## sss1, Probable protein transport protein Sec61 subunit gamma, Schizosaccharomyces pombe [Q09827]

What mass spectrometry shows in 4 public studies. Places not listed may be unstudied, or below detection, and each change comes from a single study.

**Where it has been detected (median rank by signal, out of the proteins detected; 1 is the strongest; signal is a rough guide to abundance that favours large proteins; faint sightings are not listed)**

- cultured cells | no. 1400 of 2400 (3 studies, 440 to 1400)

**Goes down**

- phosphate-free medium for 4 h vs before starvation, in Schizosaccharomyces pombe whole-cell lysates: 1.6×
- phosphate-free medium for 8 h vs before starvation, in Schizosaccharomyces pombe whole-cell lysates: 2×
- phosphate-free medium for 12 h vs before starvation, in Schizosaccharomyces pombe whole-cell lysates: 2.5×
- phosphate-free medium for 24 h vs before starvation, in Schizosaccharomyces pombe whole-cell lysates: 2.6×